## Homo sapiens Membrane progestin receptor alpha (PAQR7)

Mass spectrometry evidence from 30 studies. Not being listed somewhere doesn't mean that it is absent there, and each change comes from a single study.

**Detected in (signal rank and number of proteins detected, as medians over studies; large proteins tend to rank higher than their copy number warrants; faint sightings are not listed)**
- sperm [rank 2700 of 5000 (3 studies, 2600 to 2900)]
- adrenal gland [rank 3200 of 6300 (1 study)]
- organotypic epidermis [rank 3500 of 6700 (1 study)]
- granulosa cells [rank 3000 of 4600 (1 study)]
- HepG2 cells [rank 5600 of 9000 (2 studies, 4700 to 6600)]
- HaCaT cells [rank 5600 of 8400 (1 study)]
- U2OS cells [rank 5900 of 8700 (1 study)]

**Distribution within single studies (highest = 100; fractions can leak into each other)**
- upper aerodigestive tract cancer cell lines 100, soft tissue cancer cell lines 68, esophagus cancer cell lines 53, breast cancer cell lines 36, down to stomach cancer cell lines 29
- SK-BR-3 cells 100, HCC1937 cells 82, BT-549 cells 78, HCC70 cells 62, down to MCF7 cells 41
- CAL-51 cells 100, HCC38 cells 74, SUM149PT cells 67, HCC1143 cells 57, down to MCF7 cells 34
- TANOUE cells 100, 380 cells 84, TMD5 cells 79, COG-LL-317 cells 75, down to P12-ICHIKAWA cells 18

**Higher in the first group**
- ITM2B knockdown vs control, in migrasomes purified from human 786-O renal carcinoma cells: 1.7× (n=3)
- cisplatin vs dimethylformamide vehicle, in human A549 lung carcinoma cells: 1.6× (n=5)
- auxin-induced UPF1 depletion (18 h) vs DMSO, in human HCT116 cells with auxin-inducible degron-tagged UPF1: 2.3× (n=5)
- auxin-induced UPF1 depletion (24 h) vs DMSO, in human HCT116 cells with auxin-inducible degron-tagged UPF1: 4.8× (n=4)
- DMAG-17 (3 days) vs untreated, in proliferative early-passage human IMR90 lung fibroblasts: 2× (n=3)
- day 10 vs day 0 of neuronal differentiation, in H9 human embryonic stem cells differentiating into induced neurons by NGN2 induction: 1.4× (n=2)
- day 12 vs day 0 of neuronal differentiation, in H9 human embryonic stem cells differentiating into induced neurons by NGN2 induction: 1.5× (n=2)
- day 60 vs day 5 of maturation, cTnC D65A mutant, in human iPSC-derived cardiomyocytes: 3.9× (n=3)
- day 17 of differentiation vs day 0, in human induced pluripotent stem cells differentiated into keratinocytes in culture: 6.4× (n=5)
- day 4 of differentiation vs day 0 iPSCs, in human Ff-I01 iPSCs differentiated into hepatocyte-like cells in 2D culture: 3.5× (n=2)
- day 7 of differentiation vs day 0 iPSCs, in human Ff-I01 iPSCs differentiated into hepatocyte-like cells in 2D culture: 4.8× (n=3)
- day 9 of differentiation vs day 0 iPSCs, in human Ff-I01 iPSCs differentiated into hepatocyte-like cells in 2D culture: 1.9× (n=3)
- day 11 of differentiation vs day 0 iPSCs, in human Ff-I01 iPSCs differentiated into hepatocyte-like cells in 2D culture: 5.7× (n=3); this study has 3 more such comparisons
- RMC-7977 (168 h) vs DMSO, in human PANC-1 pancreatic cancer cells: 1.6× (n=3)
- sotorasib (3 days) vs DMSO, in human pancreatic ductal adenocarcinoma cells: 4.7× (n=3)
- JWJ-01-306 (3 days) vs DMSO, in human pancreatic ductal adenocarcinoma cells: 1.6× (n=3)
- sotorasib (5 days) vs DMSO, in human pancreatic ductal adenocarcinoma cells: 3× (n=3)
- JWJ-01-306 (5 days) vs DMSO, in human pancreatic ductal adenocarcinoma cells: 1.7× (n=3)
- JNJ-64619178 plus indisulam (96 h) vs DMSO, in human PSN1 pancreatic cancer cells: 1.6× (n=8)
- day 8 vs day 0 of neuronal induction, 2D culture, in human ReNcell neural stem cells differentiated into neurons: 2.1× (n=2)
- day 18 vs day 0 of neuronal induction, 2D culture, in human ReNcell neural stem cells differentiated into neurons: 2.1× (n=2)

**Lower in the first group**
- chronic heat stress 39 °C for 1 day vs 37 °C, wild type, in human HEK293T cells: 1.5× (n=3)
- narciclasine (24 h) vs DMSO, in human HMC3 microglial cells: 1.9× (n=3)
- day 2 vs day 0 of neuronal differentiation, in H9 human embryonic stem cells differentiating into induced neurons by NGN2 induction: 1.3× (n=2)
- iPSC 201B7 vs parental dermal fibroblasts, in human induced pluripotent stem cells 201B7 vs human dermal fibroblasts HDF1388 in culture: 2.4× (n=3)
- passage 0 vs day 17 of differentiation, in human induced pluripotent stem cells differentiated into keratinocytes in culture: 2.3× (n=5)
- erdafitinib-resistant vs parental, in human JMSU1 bladder cancer cells: 2.6× (n=3)
- IFN-γ (24 h) vs no IFN-γ, both with negative control siRNA, in human NCI-H1944 lung adenocarcinoma cells: 1.5× (n=3)
- IFN-γ (48 h) vs no IFN-γ, both with negative control siRNA, in human NCI-H1944 lung adenocarcinoma cells: 2× (n=3)
- IFN-γ (24 h) vs no IFN-γ, both with PTP4A1 siRNA, in human NCI-H1944 lung adenocarcinoma cells: 1.9× (n=3)
- IFN-γ (48 h) vs no IFN-γ, both with PTP4A1 siRNA, in human NCI-H1944 lung adenocarcinoma cells: 1.8× (n=3)